Library-matched metabolites in a cultured environmental isolate of Curvularia lunata

Curvularia lunata is a dematiaceous mould known as a pathogen of cereals and grasses and an occasional opportunistic human pathogen. An environmental isolate was grown in culture and profiled by reversed-phase liquid chromatography and high-resolution tandem mass spectrometry. Compounds were named by matching fragment spectra against reference libraries.

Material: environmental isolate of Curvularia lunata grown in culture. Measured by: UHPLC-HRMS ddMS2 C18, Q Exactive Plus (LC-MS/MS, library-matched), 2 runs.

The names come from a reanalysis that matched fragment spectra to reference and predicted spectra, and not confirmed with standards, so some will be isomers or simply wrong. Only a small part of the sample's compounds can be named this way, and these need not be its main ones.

Guanine: seen in 2 of 2 runs; N,N'-Diacetylputrescine: seen in 2 of 2 runs; Citric acid: seen in 1 of 2 runs.

The matches are primary metabolites: guanine, the citric acid cycle intermediate citric acid and an acetylated polyamine.